LOC107922096 Phosphoglycerate kinase in Gossypium hirsutum [A0A1U8L251]

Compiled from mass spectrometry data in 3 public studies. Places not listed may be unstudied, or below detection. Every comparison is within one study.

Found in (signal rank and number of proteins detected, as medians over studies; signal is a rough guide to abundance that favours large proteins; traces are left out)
  pollen, tetrad stage — no. 140 of 4400 (1 study)
  pollen, uninucleate microspore stage — no. 160 of 4400 (1 study)
  pollen — no. 76 of 810 (1 study)
  mature pollen — no. 190 of 4400 (1 study)
  anther — no. 160 of 3100 (1 study)
  pollen, binucleate microspore stage — no. 230 of 4500 (1 study)
  leaf — no. 330 of 3000 (1 study)

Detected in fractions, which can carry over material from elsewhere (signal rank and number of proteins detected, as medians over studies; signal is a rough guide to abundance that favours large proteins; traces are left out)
  seed, protein isolate — no. 20 of 120 (1 study)